TAH1 TPR repeat-containing protein associated with Hsp90, Saccharomyces cerevisiae [P25638]

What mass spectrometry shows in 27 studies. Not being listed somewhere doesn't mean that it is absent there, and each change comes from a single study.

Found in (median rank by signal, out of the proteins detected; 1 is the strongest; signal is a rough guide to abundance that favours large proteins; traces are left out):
cultured cells: #1900 of 3700 (23 studies, middle half 1600 to 2200)

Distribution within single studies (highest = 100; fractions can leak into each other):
fractions of cultured cells: 30 kDa filter retentate 100, 50 kDa filter retentate 48, 100 kDa filter retentate 32
fractions of cultured cells: cytosol 100, 24,000 g pellet 30, 1,000 g pellet 28, 3,000 g pellet 28, down to 12,000 g pellet 20

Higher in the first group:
psr1 psr2 double deletion vs wild type, in Saccharomyces cerevisiae P1 strain colonies grown 4 days on GMA medium: 2.1-fold (n=3)
2 h recovery vs YPE growth, wild type, in Saccharomyces cerevisiae cells: 1.6-fold (n=3)
41°C for 4 h vs 25°C, in wild-type, in Saccharomyces cerevisiae BY4741 cells grown in YPD: 3.4-fold (n=3)
tif51A-3 eIF5A mutant vs wild-type, both at 25°C, in Saccharomyces cerevisiae BY4741 cells grown in YPD: 2.8-fold (n=3)